## Glycine max LOC547714 (2-oxoadipate dioxygenase/decarboxylase)

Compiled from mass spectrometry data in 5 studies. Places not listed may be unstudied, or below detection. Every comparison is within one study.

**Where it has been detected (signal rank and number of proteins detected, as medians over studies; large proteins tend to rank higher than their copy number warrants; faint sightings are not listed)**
• root — no. 1100 of 5500 (1 study)
• radicle — no. 1300 of 3100 (1 study)
• seed — no. 1500 of 3500 (1 study)
• alternative protein food — no. 2500 of 4300 (1 study)
• leaf — no. 4700 of 7200 (1 study)